**BCL2A1 – Bcl-2-related protein A1 in Homo sapiens**

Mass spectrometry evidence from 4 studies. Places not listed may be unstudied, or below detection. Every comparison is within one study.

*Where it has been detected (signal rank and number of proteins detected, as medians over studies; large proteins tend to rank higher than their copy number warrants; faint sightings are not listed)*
• CD4+ T cells — rank 3400 of 7700 (1 study)

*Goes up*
• Q-VD-OPh vs DMSO vehicle — normal human epidermal keratinocytes cultured from neonatal foreskin — 2.5x (n=3)
• elesclomol with CuCl2 vs vehicle (DMSO) — human HT-1080 fibrosarcoma cells — 1.6x (n=3)
• LPS (24 h) vs unstimulated — human iPSC-derived macrophages (KOLF2 line) differentiated in culture — 3.9x (n=3)